Title: Svop – Synaptic vesicle 2-related protein, Mus musculus [Q8BFT9]

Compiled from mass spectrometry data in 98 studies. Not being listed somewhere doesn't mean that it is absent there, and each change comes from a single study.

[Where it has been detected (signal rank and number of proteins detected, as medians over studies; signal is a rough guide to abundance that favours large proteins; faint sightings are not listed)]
* olfactory bulb — no. 2100 of 5200 (2 studies, 1600 to 2700)
* dentate gyrus — no. 2100 of 4700 (1 study)
* striatum — no. 2300 of 5700 (7 studies, 2000 to 3700)
* frontal cortex — no. 2300 of 5400 (2 studies, 2200 to 2300)
* primary neurons — no. 3000 of 9200 (1 study)
* cortex — no. 2400 of 5400 (2 studies, 1900 to 2800)
* thalamus — no. 3100 of 8800 (1 study)
* hippocampus — no. 2500 of 5500 (21 studies, middle half 2200 to 3100)
* cerebellum — no. 2900 of 6700 (4 studies, 1600 to 3400)
* brain — no. 2700 of 5900 (29 studies, middle half 2200 to 3200)
* retina — no. 2900 of 6700 (4 studies, 1800 to 3600)
* hippocampal graft (Homo sapiens with Mus musculus) — no. 3300 of 7600 (1 study)
* cerebral cortex — no. 3200 of 6700 (8 studies, middle half 2900 to 3400)
* prefrontal cortex — no. 3000 of 5600 (4 studies, 2600 to 3200)
* hippocampal CA pyramidal cell layer — no. 2500 of 3800 (1 study)
* cortical neurons — no. 3300 of 6500 (4 studies, 1100 to 3900)
* cultured hippocampal neurons — no. 2700 of 4400 (1 study)
* neural retina — no. 3000 of 5300 (1 study)
* hypothalamus — no. 3400 of 6700 (4 studies, 2300 to 3800)
* nucleus accumbens — no. 3200 of 5400 (1 study)
* hippocampal neurons — no. 3800 of 7300 (2 studies, 3500 to 4000)
* midbrain — no. 3500 of 5100 (1 study)

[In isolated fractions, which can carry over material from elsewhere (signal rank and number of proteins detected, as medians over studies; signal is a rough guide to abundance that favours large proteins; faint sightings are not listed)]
* brain, extracellular vesicles — no. 850 of 3700 (1 study)
* striatum, synaptosomes — no. 1800 of 7800 (1 study)
* hippocampus, synaptosomes — no. 2400 of 8100 (1 study)

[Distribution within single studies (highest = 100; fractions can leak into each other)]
* brain 100, kidney 7, liver 4
* brain 100, liver 21, kidney 19
* dorsal spinal cord 100

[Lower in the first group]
* YFP-high sorted Purkinje neurons of mice; Mfn2 knockout vs control, at 8 weeks: 2.2-fold (n=3)
* retina of Gpatch11 wild-type and mutant mice, total lysate (input); homozygous Gpatch11 exon 4 deletion mutant vs wild type: 2.3-fold (n=4)

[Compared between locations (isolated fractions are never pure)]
* Mus musculus; dorsal spinal cord vs dorsal root ganglia: quantified only in Spinal cord (n=6)
* Mus musculus; kidney vs brain: 15-fold lower (n=2)
* Mus musculus; kidney vs brain: 5.4-fold lower (n=2)
* Mus musculus; liver vs brain: 25-fold lower (n=2)
* Mus musculus; liver vs brain: 4.8-fold lower (n=2)

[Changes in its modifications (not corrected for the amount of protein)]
* S22 phosphorylation (Q8BFT9): brain (anterior left hemisphere) of mice; P301S (PS19) tauopathy model vs wild type: 1.7-fold higher (n=4)
* S25 phosphorylation (Q8BFT9): cortex of 4-6 week-old mice; TrkC D240A;D242A knock-in vs wild type: 1.4-fold lower (n=4)